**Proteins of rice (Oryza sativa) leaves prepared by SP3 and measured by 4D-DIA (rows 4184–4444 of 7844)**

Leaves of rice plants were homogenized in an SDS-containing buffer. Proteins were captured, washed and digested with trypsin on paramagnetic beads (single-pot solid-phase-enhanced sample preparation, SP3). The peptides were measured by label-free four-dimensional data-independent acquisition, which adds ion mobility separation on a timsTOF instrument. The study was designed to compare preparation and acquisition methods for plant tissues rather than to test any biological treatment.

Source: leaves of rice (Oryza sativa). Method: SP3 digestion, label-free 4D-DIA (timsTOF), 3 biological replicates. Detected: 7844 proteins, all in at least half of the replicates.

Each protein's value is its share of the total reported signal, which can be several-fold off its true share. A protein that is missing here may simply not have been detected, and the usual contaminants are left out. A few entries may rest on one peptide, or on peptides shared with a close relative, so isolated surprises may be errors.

4184. OJ1124_H03.17 tRNA (guanine-N(7)-)-methyltransferase non-catalytic subunit [B9FBT1]: 30 ppm
4185. Os03g0807500 Os03g0807500 protein [A0A0P0W4F1]: 30 ppm
4186. OsJ_15679 BP28 C-terminal domain-containing protein [B9FGF9]: 30 ppm
4187. Os01g0836800 Lung seven transmembrane receptor 1 [A0A979HKM6]: 30 ppm
4188. Os02g0608400 Mitochondrial proton/calcium exchanger protein [A0A0P0VLS6]: 30 ppm
4189. B1155G07.6 BAG domain-containing protein [A0A0P0WPK3]: 30 ppm
4190. OJ1581_H09.28-1 Alcohol dehydrogenase [A0A0P0VM07]: 30 ppm
4191. OsJ_10639 Association with the SNF1 complex (ASC) domain-containing protein [A0A8J8Y5I9]: 30 ppm
4192. CYCH1-1 Cyclin-H1-1 [Q10D80]: 30 ppm
4193. OsJ_10492 Uncharacterized protein [B9F7U7]: 30 ppm
4194. nad6 NADH-ubiquinone oxidoreductase chain 6 [Q2F943]: 30 ppm
4195. OsJ_25501 [RNA-polymerase]-subunit kinase [B9FUR9]: 30 ppm
4196. Os02g0282100 Os02g0282100 protein [B9F510]: 30 ppm
4197. Os06g0110100 protein-tyrosine-phosphatase [A0A0P0WRT7]: 30 ppm
4198. Os08g0515000 Sulfotransferase [Q0J4G9]: 30 ppm
4199. OsJ_04376 Pectin acetylesterase [B9EVA8]: 30 ppm
4200. Os07g0633600 Os07g0633600 protein [Q0D4D4]: 30 ppm
4201. OsJ_35327 non-specific serine/threonine protein kinase [B9GC11]: 30 ppm
4202. OSJNBa0042I09.10 E3 ubiquitin-protein ligase RNF170 [B9F7H8]: 30 ppm
4203. OJ1008_F08.16 RanBPM-like [A0A0P0VKE1]: 30 ppm
4204. OJ1191_A10.113 GTP-binding protein(RAB11G) [A0A0P0XHX7]: 30 ppm
4205. Os11g0206700 Os11g0206700 protein [A0A8J8YS61]: 30 ppm
4206. PIP2-5 Aquaporin PIP2-5 [Q8GRI8]: 30 ppm
4207. SAPK9 Serine/threonine-protein kinase SAPK9 [Q75V57]: 30 ppm
4208. Os01g0877300 Mitotic checkpoint protein [A0A0P0VB78]: 30 ppm
4209. Os03g0307000 Os03g0307000 protein [A0A8J8XZ88]: 30 ppm
4210. Os01g0512200 Os01g0512200 protein [A0A0P0V375]: 30 ppm
4211. Os04g0523600 Glycosyltransferase [A0A0P0WCX8]: 30 ppm
4212. Os06g0297700 Os06g0297700 protein [Q5Z6I5]: 30 ppm
4213. OsJ_18727 Arginyl-tRNA--protein transferase 1 [B9FPV6]: 30 ppm
4214. OsJ_09899 DExH-box ATP-dependent RNA helicase DExH14 [B9F662]: 30 ppm
4215. Os01g0750800 Os01g0750800 protein [A0A0P0V877]: 30 ppm
4216. PNP2 Polyribonucleotide nucleotidyltransferase 2, mitochondrial [Q6KAI0]: 30 ppm
4217. OSJNBb0096E05.17 OSJNBb0096E05.17 protein [A0A0P0W8F4]: 30 ppm
4218. Os09g0503100 Os09g0503100 protein [A0A0P0XPT8]: 30 ppm
4219. OsJ_27935 Calcium-transporting ATPase [B9G1S8]: 30 ppm
4220. KIN5A Kinesin-like protein KIN-5A [Q5W7C6]: 30 ppm
4221. Os05g0465100 Os05g0465100 protein [B9FJJ6]: 30 ppm
4222. Os08g0542900 Os08g0542900 protein [A0A0P0XIU2]: 30 ppm
4223. Os04g0165300 OSJNBa0019G23.5 protein [A0A0P0W725]: 30 ppm
4224. Os03g0172000 Os03g0172000 protein [A3AEL5]: 30 ppm
4225. OsJ_08790 ENTH domain-containing protein [A3ACG9]: 30 ppm
4226. OsJ_36479 CTP synthase [A0A8J8Y0I0]: 30 ppm
4227. OsJ_23188 D-lactate dehydrogenase (cytochrome) [B9FVM4]: 30 ppm
4228. Os06g0546500 Peroxidase [A0A0N7KM90]: 30 ppm
4229. Os05g0122800 Os05g0122800 protein [A0A0N7KK26]: 30 ppm
4230. Os02g0173800 ALA-interacting subunit [Q0E3I1]: 30 ppm
4231. Os06g0136800 ATP-dependent Clp protease proteolytic subunit [B9FRD8]: 30 ppm
4232. Os08g0239300 Os08g0239300 protein [B9FZS4]: 30 ppm
4233. Os12g0133700 protein-tyrosine-phosphatase [A0A8J8XCS5]: 30 ppm
4234. LOC_Os11g18880 Os11g0293900 protein [A0A0P0Y1B0]: 30 ppm
4235. Os06g0649500 Transcription initiation factor TFIID subunit 5 [A0A0P0WZB6]: 30 ppm
4236. Os03g0841900 Os03g0841900 protein [A0A0P0W5A9]: 30 ppm
4237. OJ1165_F02.103 Hexosyltransferase [A0A5S6R7K3]: 30 ppm
4238. CPK15 Calcium-dependent protein kinase 15 [Q6I587]: 30 ppm
4239. Os02g0221800 Os02g0221800 protein [A0A0P0VGM2]: 30 ppm
4240. OsJ_21767 Uncharacterized protein [B9FTV5]: 30 ppm
4241. OsJ_20585 demethylphylloquinone reductase [B9FS66]: 30 ppm
4242. Os01g0518500 Alpha-galactosidase [A0A0P0V3E2]: 30 ppm
4243. TOR Serine/threonine-protein kinase TOR [Q0DJS1]: 30 ppm
4244. Os07g0124600 Os07g0124600 protein [A0A0P0X1Y7]: 30 ppm
4245. OsJ_15008 Major facilitator superfamily (MFS) profile domain-containing protein [B9FFG7]: 30 ppm
4246. Os03g0284400 Os03g0284400 protein [A0A8J8Y8Q7]: 30 ppm
4247. CDT4 Protein CADMIUM TOLERANCE 4 [A3A4E0]: 30 ppm
4248. OsJ_33880 GPI transamidase component PIG-T [B9GAN5]: 30 ppm
4249. OsJ_04883 ABC transporter D family member 1 [B9EWM5]: 30 ppm
4250. MUB4 Membrane-anchored ubiquitin-fold protein 4 [Q7XRU4]: 30 ppm
4251. BGLU31 Beta-glucosidase 31 [B7F7K7]: 30 ppm
4252. Os01g0155600 Os01g0155600 protein [A0A0P0UY79]: 30 ppm
4253. Os03g0823200 Os03g0823200 protein [Q10BC6]: 30 ppm
4254. VIT2 Vacuolar iron transporter 2 [Q6ERE5]: 30 ppm
4255. Os05g0575300 Translation initiation factor IF-2, chloroplastic [B9G7K8]: 30 ppm
4256. OSJNBb0060J21.28 Os03g0791800 protein [A3ANH8]: 30 ppm
4257. OsJ_28960 Protein kinase domain-containing protein [A3BXP5]: 30 ppm
4258. Os05g0556000 Os05g0556000 protein [A0A0P0WQ91]: 30 ppm
4259. Os11g0244800 PHD finger protein ALFIN-LIKE 8 [Q2R837]: 30 ppm
4260. AMT1-2 Ammonium transporter 1 member 2 [Q6K9G1]: 30 ppm
4261. OsJ_22099 C2 domain-containing protein [B9FQ38]: 29 ppm
4262. OsJ_04567 CBS domain-containing protein [A3A0Z6]: 29 ppm
4263. Os09g0540600 Os09g0540600 protein [Q0IZZ1]: 29 ppm
4264. SWEET1A Bidirectional sugar transporter SWEET1a [Q8RZQ8]: 29 ppm
4265. OsJ_28175 RRM domain-containing protein [B9FYF5]: 29 ppm
4266. OsJ_10217 Importin N-terminal domain-containing protein [B9F754]: 29 ppm
4267. Os04g0451200 Os04g0451200 protein [A0A0P0WAS9]: 29 ppm
4268. Os04g0496800 Mitochondrial proton/calcium exchanger protein [A0A0P0WBV3]: 29 ppm
4269. OsJ_14660 OSJNBb0012E08.3 protein [Q7XV93]: 29 ppm
4270. OsJ_25720 Uncharacterized protein [A0A8J8XTZ1]: 29 ppm
4271. Os05g0455800 Protein YIP [B9FJD8]: 29 ppm
4272. Os06g0220000 Os06g0220000 protein [Q67X77]: 29 ppm
4273. OsJ_04503 ABC transporter B family member 26, chloroplastic [B9EVI2]: 29 ppm
4274. Os03g0249300 Os03g0249300 protein [B9F6T0]: 29 ppm
4275. APX5 Probable L-ascorbate peroxidase 5, chloroplastic [P0C0L0]: 29 ppm
4276. Os12g0517200 Os12g0517200 protein [A0A8J8XP91]: 29 ppm
4277. Os04g0531500 Os04g0531500 protein [A0A0N7KJE8]: 29 ppm
4278. PHYA Phytochrome A [Q10DU0]: 29 ppm
4279. OsJ_16398 OSJNBa0070O11.2 protein [B9FCT8]: 29 ppm
4280. MED17 Mediator of RNA polymerase II transcription subunit 17 [B9GEH1]: 29 ppm
4281. OSJNBb0024N19.16 Os03g0685900 protein [A3ALI6]: 29 ppm
4282. P0455H11.115 Os07g0634400 protein [A3BMJ7]: 29 ppm
4283. OSJNBb0081K01.22 Mitochondrial carrier protein [B9G7W5]: 29 ppm
4284. OsJ_08238 Peptidase S49 domain-containing protein [A3AAZ1]: 29 ppm
4285. OJ1339_F05.116 Os07g0625800 protein [A0A0P0X9U7]: 29 ppm
4286. Os09g0481400 Caffeoyl-CoA O-methyltransferase [Q652C2]: 29 ppm
4287. LOC_Os10g26140 Colon cancer-associated protein Mic1-like containing protein, expressed [Q338I4]: 29 ppm
4288. Os01g0924300 Beta transducin-like protein HET-E2C-like [B9EVY6]: 29 ppm
4289. Os12g0566400 Os12g0566400 protein [Q0IMJ3]: 29 ppm
4290. P0007F06.13 1,3-beta-glucan synthase [Q8W0J2]: 29 ppm
4291. LOC_Os11g19810 PWWP domain containing protein, expressed [H2KWG3]: 29 ppm
4292. OsJ_01512 ABC1 atypical kinase-like domain-containing protein [B9EVU0]: 29 ppm
4293. Cht5 Chitinase 5 [Q7Y1Z0]: 29 ppm
4294. Os02g0195500 Os02g0195500 protein [A3A444]: 29 ppm
4295. Os04g0683800 OSJNBa0088H09.3 protein [Q0J8W8]: 29 ppm
4296. Os02g0236800 Peroxidase [A0A0P0VGU6]: 29 ppm
4297. OsJ_29028 Fe2OG dioxygenase domain-containing protein [B9G349]: 29 ppm
4298. Os04g0543200 OSJNBb0038F03.1 protein [Q7FAJ2]: 29 ppm
4299. OsJ_36276 OBERON-like protein [A0A8J8YEB3]: 29 ppm
4300. Os05g0120100 Os05g0120100 protein [B9FGJ1]: 29 ppm
4301. Os03g0351300 Beta-amylase [A0A8J8YCW1]: 29 ppm
4302. Os06g0715500 Translocon-associated protein subunit alpha [A3BFE4]: 29 ppm
4303. Os05g0182100 Os05g0182100 protein [A0A0P0WIZ1]: 29 ppm
4304. OsJ_23316 PPIase cyclophilin-type domain-containing protein [B9FVT7]: 29 ppm
4305. SDH4 Succinate dehydrogenase subunit 4, mitochondrial [Q942X4]: 29 ppm
4306. OsJ_31824 Carbohydrate kinase PfkB domain-containing protein [B9G654]: 29 ppm
4307. OsJ_05839 RRM domain-containing protein [A3A4D8]: 29 ppm
4308. OsJ_11737 Importin N-terminal domain-containing protein [B9F9Q2]: 29 ppm
4309. Os11g0592200 Os11g0592200 protein [A3CCY3]: 29 ppm
4310. OsJ_12869 Expressed protein [Q6F3B3]: 29 ppm
4311. Os07g0693700 Os07g0693700 protein [B9FV18]: 29 ppm
4312. OsJ_17223 Receptor-like protein kinase [Q75IR9]: 29 ppm
4313. Os07g0170300 YTH domain-containing family protein [A0A0P0X379]: 29 ppm
4314. Os02g0612000 GrpE protein homolog [B9F116]: 29 ppm
4315. OsJ_25691 Importin N-terminal domain-containing protein [B9FV17]: 29 ppm
4316. Os09g0564400 Os09g0564400 protein [A0A0P0XR37]: 29 ppm
4317. B1147A04.23 Glutathione S-transferase [A3A1J1]: 29 ppm
4318. B1206D04.21-1 Os06g0731400 protein [A0A0P0X1K7]: 29 ppm
4319. Os03g0434800 Peroxidase [A0A0P0VZ16]: 29 ppm
4320. Os03g0251500 V-type proton ATPase subunit a [A0A8J8Y0D4]: 29 ppm
4321. OsJ_10883 Mitochondrial fission 1 protein [A3AI17]: 29 ppm
4322. PHOT2 Phototropin-2 [Q9ST27]: 29 ppm
4323. Os06g0714000 Os06g0714000 protein [B9FQW0]: 29 ppm
4324. Os02g0701900 3-dehydrosphinganine reductase [A0A0P0VNI6]: 29 ppm
4325. Os05g0365500 Os05g0365500 protein [Q0DIT3]: 29 ppm
4326. OJ1477_F01.110-2 30S ribosomal protein S9 [A0A0P0XA73]: 29 ppm
4327. OSJNBa0032G11.16 Serine/threonine protein phosphatase 2A regulatory subunit [A0A0P0W5X9]: 29 ppm
4328. Os05g0557800 Large ribosomal subunit protein bL21m [Q0DG17]: 29 ppm
4329. Os10g0513900 Cytochrome P450 [A3C6F8]: 29 ppm
4330. OsJ_04772 Uncharacterized protein [B9EWG8]: 29 ppm
4331. Os01g0256900 Probable U6 snRNA-associated Sm-like protein LSm4 [Q9LGE6]: 29 ppm
4332. Os12g0628500 Methionine aminopeptidase 2 [B9GEE4]: 29 ppm
4333. Os11g0702100 Chitinase III C10701-rice [A0A0P0Y5Q7]: 29 ppm
4334. OsJ_00169 DUF1618 domain-containing protein [A2ZNN6]: 29 ppm
4335. Os12g0164600 Os12g0164600 protein [A0A0P0Y7G0]: 29 ppm
4336. Os01g0627500 Cytochrome P450-like [A0A0P0V5H6]: 29 ppm
4337. Os07g0227800 Os07g0227800 protein [B9FW92]: 29 ppm
4338. LOC_Os11g05410 Purple acid phosphatase [A0A9K3Y6W8]: 29 ppm
4339. Os09g0530300 Cytochrome P450 [Q0J053]: 29 ppm
4340. OsJ_26310 Aconitate hydratase [B9FZG0]: 29 ppm
4341. Os10g0104500 Os10g0104500 protein [B9G592]: 29 ppm
4342. Os01g0271400 ATP-dependent Clp protease proteolytic subunit [A0A0P0V0Y8]: 29 ppm
4343. OsJ_04770 Pyridoxal phosphate homeostasis protein [A0A8J8XI08]: 29 ppm
4344. Os08g0224200 YTH domain-containing family protein [Q0J776]: 29 ppm
4345. GT43A Probable beta-1,4-xylosyltransferase GT43A [Q75L84]: 29 ppm
4346. Os10g0413500 procollagen-proline 4-dioxygenase [B9G5Q6]: 29 ppm
4347. Os09g0544300 Os09g0544300 protein [Q0IZX1]: 29 ppm
4348. Os10g0160100 Os10g0160100 protein [Q0IYU6]: 28 ppm
4349. Os03g0715500 Os03g0715500 protein [Q0DP47]: 28 ppm
4350. Os06g0701300 Os06g0701300 protein [A0A0P0X0W7]: 28 ppm
4351. OsJ_32856 Peptidase C14 caspase domain-containing protein [A3C8B9]: 28 ppm
4352. CKX11 Cytokinin dehydrogenase 11 [Q6Z955]: 28 ppm
4353. Os04g0337500 Probable aldo-keto reductase 1 [Q0JE32]: 28 ppm
4354. OSJNBb0027B08.33 Hydrolase [A3APB2]: 28 ppm
4355. Os03g0652100 Os03g0652100 protein [A0A0P0W0W0]: 28 ppm
4356. Os03g0717600 Os03g0717600 protein [A3AM39]: 28 ppm
4357. OsJ_00040 Uncharacterized protein [B9EYS3]: 28 ppm
4358. OsJ_16813 DUF2062 domain-containing protein [A0A8J8Y1K1]: 28 ppm
4359. OsJ_29267 CENP-V/GFA domain-containing protein [B9G3F6]: 28 ppm
4360. Os03g0693900/Os03g0694000 Germin-like protein 3-5 [Q851K0]: 28 ppm
4361. Os01g0581300 Lycopene epsilon-cyclase [A0A979HJG4]: 28 ppm
4362. Os02g0717100 Os02g0717100 protein [Q6ZGV2]: 28 ppm
4363. Os08g0320100 Os08g0320100 protein [Q6Z0P6]: 28 ppm
4364. Os02g0224400 Xaa-Pro dipeptidase [B9F4D0]: 28 ppm
4365. D50 Inositol polyphosphate 5-phosphatase [E5RT37]: 28 ppm
4366. CYP71P1 Tryptamine 5-hydroxylase [Q2QUC5]: 28 ppm
4367. OsJ_20361 Uncharacterized protein [B9FRV4]: 28 ppm
4368. SSII-3 Soluble starch synthase II-3 [D0TZR2]: 28 ppm
4369. OsJ_34486 Barwin domain-containing protein [A3CCY5]: 28 ppm
4370. Os02g0177800 Os02g0177800 protein [A0A0P0VFK1]: 28 ppm
4371. OsJ_13071 Peptidyl-prolyl cis-trans isomerase [B9F6X2]: 28 ppm
4372. GAP1 GTPase activating protein 1 [Q6YWF1]: 28 ppm
4373. OsJ_22844 Flavin-containing monooxygenase [B9FV67]: 28 ppm
4374. Os06g0663800 peptidylprolyl isomerase [B9FQD3]: 28 ppm
4375. Os11g0283500 Os11g0283500 protein [Q0ITA5]: 28 ppm
4376. Os07g0167100 Glutamine-dependent NAD(+) synthetase [Q0D8D4]: 28 ppm
4377. ML5 Protein MEI2-like 5 [Q6EQX3]: 28 ppm
4378. Os04g0270200 OSJNBb0067G11.11 protein [A0A0P0W829]: 28 ppm
4379. Os01g0303800 ER6 protein [A0A8J8XI30]: 28 ppm
4380. OSJNBa0060A14.17 pectinesterase [A3C4L4]: 28 ppm
4381. RPL30 Large ribosomal subunit protein eL30 [Q9SDG6]: 28 ppm
4382. Os06g0163200 Os06g0163200 protein [B9FRN4]: 28 ppm
4383. OsJ_11902 Expp1 protein [A0A8J8Y003]: 28 ppm
4384. OSJNBa0065F09.11 GTP-binding protein [A3AIQ1]: 28 ppm
4385. ndhF NAD(P)H-quinone oxidoreductase subunit 5, chloroplastic [P0C328]: 28 ppm
4386. OsJ_34321 prolycopene isomerase [A0A8J8Y4G9]: 28 ppm
4387. Os06g0308100 Os06g0308100 protein [A0A0P0WW00]: 28 ppm
4388. P0700D12.110 C2H2 zinc-finger protein [B9G1S9]: 28 ppm
4389. OJ1217B09.2 FH protein interacting protein FIP1 [B9F5K8]: 28 ppm
4390. Os01g0661400 Ribosomal RNA-processing protein 40 [A0A0P0V6C1]: 28 ppm
4391. OSJNBa0042H09.8 Agenet domain-containing protein [A0A5S6R8I3]: 28 ppm
4392. B1139B11.14-1 Os01g0955000 protein [A0A0P0VD16]: 28 ppm
4393. Os03g0238800 Os03g0238800 protein [Q10PC8]: 28 ppm
4394. Os07g0143700 DEAD-box ATP-dependent RNA helicase 53 [Q0D8N0]: 28 ppm
4395. OsJ_08666 Amino acid transporter transmembrane domain-containing protein [A3AC49]: 28 ppm
4396. Os04g0495300 Os04g0495300 protein [A0A0P0WC14]: 28 ppm
4397. Os03g0232000 Os03g0232000 protein [A0A0N7KGW0]: 28 ppm
4398. RPA3 Replication protein A 14 kDa subunit [Q9SDK9]: 28 ppm
4399. Os07g0516900 Os07g0516900 protein [A0A0N7KNJ2]: 28 ppm
4400. Os02g0623500 Lysine--tRNA ligase [A0A0N7KFQ1]: 28 ppm
4401. Os03g0228800 Os03g0228800 protein [B9F6L7]: 28 ppm
4402. OSJNBa0032G08.1 Dihydroflavonal-4-reductase [A0A0P0VTV5]: 28 ppm
4403. Os06g0707200 Os06g0707200 protein [Q5Z8T7]: 28 ppm
4404. OsJ_09158 Protein kinase domain-containing protein [B9FAF6]: 28 ppm
4405. OSJNBa0072D21.8 OSJNBa0072D21.8 protein [Q7XVB8]: 28 ppm
4406. Os07g0143000 Os07g0143000 protein [A0A0N7KMX4]: 28 ppm
4407. OsJ_23966 Fatty acyl-CoA reductase [B9FWU3]: 28 ppm
4408. Os03g0603700 Presenilin [A0A0P0W0X4]: 28 ppm
4409. GH3.5 Jasmonoyl--L-amino acid synthetase GH3.5 [Q6I581]: 28 ppm
4410. Os08g0339200 GEKO1 [A3BS40]: 28 ppm
4411. OsJ_27311 Uncharacterized protein [B9G0W6]: 28 ppm
4412. COX5C Cytochrome c oxidase subunit 5C [Q9SXX7]: 28 ppm
4413. Os08g0567000 Os08g0567000 protein [A0A0P0XJF3]: 28 ppm
4414. Os03g0197400 COP9 signalosome complex subunit 4 [A0A8J8XJB3]: 28 ppm
4415. PPOX1 Protoporphyrinogen oxidase, chloroplastic [Q9AR38]: 28 ppm
4416. Os01g0254900 Os01g0254900 protein [A0A8J8YFF6]: 28 ppm
4417. Os03g0316900 Os03g0316900 protein [B9F850]: 28 ppm
4418. Os01g0552300 Probable protein phosphatase 2C 5 [Q5JKN1]: 28 ppm
4419. Os01g0347500 Os01g0347500 protein [Q93VV8]: 28 ppm
4420. LOC_Os11g17970 Os11g0282800 protein [Q2R733]: 28 ppm
4421. Os03g0568900 Purple acid phosphatase [Q0DQR1]: 28 ppm
4422. SAPK5 Serine/threonine-protein kinase SAPK5 [Q7XKA8]: 28 ppm
4423. OsJ_16812 CAP-Gly domain-containing protein [B9FM12]: 28 ppm
4424. Os07g0171200 Os07g0171200 protein [A0A0P0X2W8]: 28 ppm
4425. Os07g0490400 peptidylprolyl isomerase [Q0D6D5]: 28 ppm
4426. Os03g0355800 diphthine methyl ester synthase [Q0DRT7]: 28 ppm
4427. rps16 Small ribosomal subunit protein bS16c [P12151]: 28 ppm
4428. OJ1003_C06.121 Esterase [Q0D469]: 28 ppm
4429. OSJNBb0073N24.11 Hypersensitivity-related (Hsr)protein [A0A5S6R8A1]: 28 ppm
4430. Os01g0620100 Os01g0620100 protein [Q0JL67]: 28 ppm
4431. BASS5 Probable sodium/metabolite cotransporter BASS5, chloroplastic [Q650U0]: 28 ppm
4432. APX7 Probable L-ascorbate peroxidase 7, chloroplastic [Q7XJ02]: 28 ppm
4433. Os03g0821800 dolichyl-phosphate beta-glucosyltransferase [A0A8J8Y8B0]: 28 ppm
4434. Os02g0152600 Os02g0152600 protein [A0A0P0VEW0]: 28 ppm
4435. Os01g0618500 DEAD-box ATP-dependent RNA helicase 26 [Q0JL73]: 28 ppm
4436. HXK3 Hexokinase-3 [Q2KNB4]: 28 ppm
4437. OsJ_00994 K Homology domain-containing protein [B9EUI5]: 28 ppm
4438. Os06g0195600 Os06g0195600 protein [B9FRZ0]: 28 ppm
4439. OsJ_03324 NADH:ubiquinone oxidoreductase intermediate-associated protein 30 domain-containing protein [B9EZI0]: 28 ppm
4440. OsJ_32889 Uncharacterized protein [B9G9B0]: 28 ppm
4441. Os05g0135000 Peroxidase [B9FGW9]: 28 ppm
4442. Os01g0783500 Os01g0783500 protein [A0A0N7KDV4]: 28 ppm
4443. Os09g0109500 Os09g0109500 protein [Q0J3I5]: 28 ppm
4444. Os04g0410600 Purple acid phosphatase [A3ATM1]: 28 ppm